# Danio rerio bag1 – BAG family molecular chaperone regulator 1

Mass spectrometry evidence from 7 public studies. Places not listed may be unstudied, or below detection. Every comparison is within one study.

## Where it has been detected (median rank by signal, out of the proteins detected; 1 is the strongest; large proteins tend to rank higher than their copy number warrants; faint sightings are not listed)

• larval trunk	no. 1300 of 5700 (1 study)
• sperm	no. 1600 of 4700 (1 study)
• eye	no. 1200 of 2700 (1 study)
• atrium	no. 1900 of 5300 (1 study)
• ventricle	no. 2000 of 5000 (1 study)
• liver	no. 2200 of 5200 (1 study)
• embryo	no. 2500 of 3800 (1 study)

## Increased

• zebrafish PAC2 embryonic cell line cultured cells; day 18 (early stationary phase) vs day 7 (mid-exponential phase): 1.5-fold (n=3)